== GABARAPL2 – GABA(A) receptor-associated protein-like 2 in Equus caballus [ENSECAP00000000365] ==

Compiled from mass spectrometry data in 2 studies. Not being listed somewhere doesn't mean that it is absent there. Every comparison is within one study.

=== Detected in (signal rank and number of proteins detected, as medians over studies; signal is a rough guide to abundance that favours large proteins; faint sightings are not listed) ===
left atrium; #1900 of 4500 (1 study)
right atrium; #2200 of 4800 (1 study)
left ventricle; #2000 of 3600 (2 studies, 1800 to 2100)
right ventricle; #2300 of 4600 (1 study)